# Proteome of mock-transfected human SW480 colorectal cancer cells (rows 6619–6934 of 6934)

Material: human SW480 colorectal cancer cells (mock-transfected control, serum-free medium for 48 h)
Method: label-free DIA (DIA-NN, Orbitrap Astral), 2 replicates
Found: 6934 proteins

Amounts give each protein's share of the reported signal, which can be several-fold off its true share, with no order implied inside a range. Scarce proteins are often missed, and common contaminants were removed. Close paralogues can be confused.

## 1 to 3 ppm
ACE
ACOT11
ACOT4
ADARB1
ADAT2
ADGRG6
ALG14
ALKBH2
AMIGO2
AMMECR1L
AMT
ANK2
AP3M2
ARSB
ASPHD1
ATG4A
ATP13A2
AZI2
BACH1
BAK1
BCLAF3
BFSP1
BICC1
BRF2
BRSK2
BTBD1
BTN2A1
C11orf96
CARD10
CASP4
CASZ1
CAV2
CCDC14
CCNL2
CCPG1
CEP95
CES2
CFAP410
CHD9
CLASRP
CLEC3B
CLMN
CLSTN1
CNTRL
COL13A1
COL1A1
COP1
COQ3
COX6A1
CPEB4
CPNE2
CREB3L1
CTC1
CTIF
CYB561
CYFIP2
CYLD
DCBLD1
DENND2B
DENND4B
DGAT1
DNAJC14
DOT1L
DUSP14
ECM1
EDEM2
EFNB2
EHD2
EHF
ELF3
EME1
ENKD1
ERICH1
EXTL3
F3
FASTKD3
FBH1
FBXL8
FBXO42
FER
FUT1
FUT4
GAB2
GABARAP
GALNT10
GALNT11
GAS6
GCNT1
GDPGP1
GLRX5
GPBP1L1
GPCPD1
GPRASP2
GSPT2
HMGCS2
HNMT
HOMER3
HOMEZ
HOXC10
ICE2
IFIT3
IFT172
IL17RA
INPP4B
IRF7
IRF9
JADE3
JAG1
KALRN
KANK1
KANSL2
KAT14
KBTBD11
KCTD18
KDF1
KIAA0586
KLF13
KLHL22
L3MBTL3
LARP6
LCOR
LIAS
LMBRD2
LRIG1
LTBR
MAK16
MANEA
MARCHF6
MARF1
MDP1
METTL8
MFGE8
MFSD9
MGLL
MMADHC
MNT
MPP2
MROH1
MRPS33
MTMR10
MVB12B
MYBL2
MYO9A
MYPN
MYRF
N4BP2
NBR1
NCKAP5L
NDUFA3
NEK1
NEK2
NFATC3
NFIL3
NFKBIE
NFKBIL1
NTRK1
NUDT12
NUDT18
OPHN1
ORAI1
P4HTM
PARP9
PCGF1
PCMTD2
PDE5A
PDP2
PDZD8
PEX10
PHF20L1
PIGH
PITPNM1
PIWIL1
PLAAT3
PLEKHB2
PLEKHH3
PLEKHJ1
POC5
POLK
PPP1R14B
PRR5
PSEN2
PTK6
PWWP2A
RAB19
RAB3D
RAD54L2
RAP1GAP2
RBPMS
RIPK4
RMDN2
RNF170
RWDD2B
RYBP
S100A14
SAMD9
SCAI
SCYL3
SDCBP2
SDCCAG8
SEC11C
SEL1L3
SEMA4B
SIRT5
SLC25A38
SMPD2
SNX13
SNX33
SPHK2
SPPL2B
SREBF2
STAT5A
STN1
STX2
STYX
TADA1
TAF1C
TAOK2
TAPT1
TBC1D16
TBC1D22B
TCF3
TCIRG1
TENT4A
TICRR
TIMM8B
TJP3
TLN2
TMEM131L
TMEM231
TMEM242
TMEM94
TP53I11
TPCN1
TRABD2A
TRAF5
TRAPPC14
TREML2
TRERF1
TRIM13
TRPC4AP
TSPAN15
TSTD2
TTC3
TTC38
TUFT1
TYMP
UBAP1
UBE3B
UBQLN4
ULBP2
UQCR10
USP33
USP37
USP40
UVSSA
VRK2
WDR19
WDR20
WDR7
XYLT2
YDJC
ZC3H10
ZDHHC6
ZDHHC7
ZFP36L2
ZFP62
ZFYVE27
ZNF451
ZNF592
ZNF654
ZNF689
ZNF814
ZRSR2
ZSCAN29
ZZZ3

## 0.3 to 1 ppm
ABL1
ADAT3
AKR7A3
ARHGEF38
ATG4C
ATP2C2
CBLB
DGKQ
DYNC2LI1
GATC
GET1
GSTT2/GSTT2B
HCFC2
HOXA10
IGFBP2
KBTBD6
KIF26A
LIPE
LRP5
LSM1
METAP1D
MIER3
OAF
OTUD3
PEDS1
PGAP1
PRSS23
RTKN2
RUNDC3A
SECISBP2L
SLC25A36
STBD1
TATDN2
TOB2
TRPM7
UBE2J2
UBE2Q2
ZNF486

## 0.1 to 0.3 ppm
PASK
SNX7
YJU2B